## Noc4l – Nucleolar complex protein 4 homolog in Rattus norvegicus

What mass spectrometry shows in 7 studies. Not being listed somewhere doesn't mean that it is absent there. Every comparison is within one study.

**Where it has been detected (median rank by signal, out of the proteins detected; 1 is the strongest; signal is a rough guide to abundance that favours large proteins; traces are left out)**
RCS cells  #1600 of 3400 (1 study)
INS-1 832/13 cells  #1700 of 3200 (1 study)
heart primordium  #2600 of 7200 (1 study)
INS-1 cells  #2800 of 5000 (1 study)
INS-1E cells  #4000 of 10000 (1 study)
primitive heart tube  #3400 of 7100 (1 study)
NR8383 cells  #4100 of 6000 (1 study)

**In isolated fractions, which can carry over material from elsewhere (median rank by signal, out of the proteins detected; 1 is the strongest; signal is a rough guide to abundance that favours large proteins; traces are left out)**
INS-1E cells, nucleus  #1300 of 9300 (1 study)

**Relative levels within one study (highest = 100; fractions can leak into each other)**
fractions of INS-1E cells: nucleus 100, membranes 20, whole 15, cytoplasm 3

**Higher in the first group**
membrane-enriched fraction of rat L6 myoblast cell line differentiated into myotubes | 3 days of differentiation vs undifferentiated myoblasts | 1.3x (n=3)

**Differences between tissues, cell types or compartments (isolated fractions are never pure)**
Rattus norvegicus INS-1E cells | cytoplasm vs total lysate | 6x lower (n=3)
Rattus norvegicus INS-1E cells | nucleus vs total lysate | 6.5x higher (n=3)